**rfbB (Phosphomannomutase), Vibrio cholerae**

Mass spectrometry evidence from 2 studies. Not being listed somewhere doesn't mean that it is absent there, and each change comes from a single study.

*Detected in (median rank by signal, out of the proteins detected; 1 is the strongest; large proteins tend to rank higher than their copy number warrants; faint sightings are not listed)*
• cultured cells  no. 190 of 2200 (1 study)

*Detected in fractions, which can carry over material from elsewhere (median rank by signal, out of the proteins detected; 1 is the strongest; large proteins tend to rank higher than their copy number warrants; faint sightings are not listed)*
• cultured cells, membranes  no. 340 of 1700 (1 study)

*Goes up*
• luxO and hapR double knockout vs luxO knockout, in Vibrio cholerae cells: 1.5-fold (n=4)